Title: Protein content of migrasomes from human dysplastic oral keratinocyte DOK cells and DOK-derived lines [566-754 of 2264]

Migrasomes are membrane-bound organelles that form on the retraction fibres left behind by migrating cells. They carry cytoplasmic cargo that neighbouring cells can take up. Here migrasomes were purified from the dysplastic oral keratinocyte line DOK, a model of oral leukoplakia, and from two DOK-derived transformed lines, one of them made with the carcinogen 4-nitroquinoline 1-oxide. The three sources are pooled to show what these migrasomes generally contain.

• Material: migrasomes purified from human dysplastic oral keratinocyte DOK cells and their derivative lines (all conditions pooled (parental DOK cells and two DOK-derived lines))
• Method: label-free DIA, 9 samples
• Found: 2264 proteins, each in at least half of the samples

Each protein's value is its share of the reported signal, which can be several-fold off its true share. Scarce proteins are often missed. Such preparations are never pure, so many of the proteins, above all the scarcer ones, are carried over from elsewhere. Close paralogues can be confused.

gene	abundance (ppm)	detected in
NDUFB4	260	9/9
ATP5F1C	260	9/9
HMGB1	260	7/9
EXOC1	260	6/9
SLC16A3	260	9/9
SLC25A1	260	9/9
ITCH	260	9/9
NDUFA5	260	9/9
PIGT	260	9/9
CSNK2B	260	9/9
SOD1	260	9/9
PFKM	260	9/9
ACADM	260	9/9
COX7C	250	9/9
COX6B1	250	9/9
TOR1AIP1	250	9/9
ALDH18A1	250	9/9
NDUFB10	250	9/9
HEXB	250	9/9
AFG3L2	250	9/9
UQCRQ	250	9/9
LAMC1	250	9/9
OPA1	250	9/9
PPIF	250	9/9
RAB13	250	9/9
ERLIN2	250	9/9
RPS2	250	9/9
CCT5	250	9/9
NCEH1	250	9/9
LETM1	250	9/9
RPS18	250	9/9
TCP1	250	9/9
NUP210	240	9/9
CHCHD3	240	9/9
AK2	240	9/9
IARS1	240	9/9
CYB5R3	240	9/9
TMEM30A	240	9/9
ITGAV	240	9/9
GNAI1	240	9/9
TJP1	240	9/9
SLC16A2	240	9/9
PLPP2	240	9/9
DHRS7	240	9/9
DSP	240	9/9
PRC1	240	9/9
PGD	240	9/9
SPCS3	240	9/9
RPL4	240	9/9
PSMA7	240	9/9
MINPP1	230	9/9
CLIC4	230	9/9
PROM2	230	9/9
UMPS	230	9/9
STK24	230	9/9
ECI1	230	9/9
SLC7A1	230	9/9
CD276	230	9/9
NDUFS2	230	9/9
PTK7	230	9/9
EIF3B	230	9/9
PHGDH	230	9/9
PSMD5	230	9/9
SYNGR2	230	9/9
ACAD9	230	9/9
RP2	230	9/9
RABEP2	230	9/9
MEAK7	220	9/9
ARPC2	220	9/9
ARPC3	220	9/9
AKR1A1	220	9/9
DHX9	220	9/9
RPL13	220	9/9
MAOA	220	9/9
EPS8L2	220	9/9
CAV2	220	9/9
NQO1	220	9/9
NIBAN1	220	9/9
MTHFD1	220	9/9
HNRNPA3	210	9/9
TMEM160	210	9/9
PPP1CA	210	9/9
PGM1	210	9/9
PPP2R1A	210	9/9
PLXNA1	210	9/9
RAB11A	210	9/9
NDUFA13	210	9/9
STOM	210	9/9
HIBADH	210	9/9
SEPTIN2	210	9/9
UBE2D3	210	9/9
CDK1	210	9/9
PTGES	210	9/9
ARHGEF39	210	9/9
NDUFAB1	210	9/9
PDHB	210	9/9
MLEC	200	9/9
CHP1	200	9/9
MVP	200	9/9
GARS1	200	9/9
GNA13	200	9/9
DLG1	200	9/9
OGDH	200	9/9
SQSTM1	200	9/9
RPL18A	200	8/9
FASN	200	9/9
NENF	200	9/9
EIF2S3	200	9/9
HADH	200	9/9
UBE2L3	200	9/9
PCBP2	200	9/9
HPRT1	200	9/9
HSD17B4	200	9/9
RPL14	200	9/9
GLS	190	9/9
SNAP23	190	9/9
ATP5MF	190	9/9
RAD23B	190	9/9
MST1R	190	9/9
CA2	190	9/9
NDUFA9	190	9/9
AKR1C2	190	9/9
TMEM97	190	9/9
AP2B1	190	9/9
GOLGA7	190	9/9
ACTR3	190	9/9
TM9SF3	190	9/9
TOMM5	190	9/9
NUCB1	190	9/9
SEPTIN7	190	9/9
RTN3	190	9/9
RPL15	190	9/9
NDRG1	190	9/9
RAB2A	190	9/9
TNPO1	190	9/9
MARCKSL1	190	9/9
RPS8	190	9/9
AKR1B1	180	9/9
TK1	180	9/9
TM9SF4	180	9/9
TMED2	180	9/9
MESD	180	9/9
RALB	180	9/9
ECH1	180	9/9
MRPL46	180	9/9
DBN1	180	9/9
ITPR3	180	8/9
UNC45A	180	9/9
GLRX5	180	9/9
HNRNPA0	180	9/9
RPS20	180	9/9
RPL6	180	9/9
TTYH3	180	9/9
ERAP1	180	9/9
MTCH1	180	9/9
NDUFB3	180	9/9
KIF14	180	9/9
NDUFA6	180	8/9
RPL36	180	7/9
NIPSNAP1	180	9/9
RPL35A	180	9/9
SLC29A1	180	9/9
SEC62	180	9/9
LMAN2	170	9/9
PBXIP1	170	9/9
TXNDC17	170	9/9
ACO2	170	9/9
ZC3HAV1	170	9/9
PTGS2	170	9/9
PSMA4	170	9/9
PAFAH1B1	170	9/9
SLC25A22	170	9/9
ATP5PF	170	9/9
ARL6IP1	170	9/9
DARS2	170	9/9
YME1L1	170	9/9
PCMT1	170	9/9
SCP2	170	9/9
UBE2V1	170	9/9
PTGR1	170	8/9
NDUFS4	170	9/9
NDUFB11	170	9/9
DNAJA2	170	9/9
HSPH1	170	9/9
PSMB1	170	9/9
RPL17	170	9/9
SUMF2	170	9/9
RPSA	170	9/9
ARPC5	170	9/9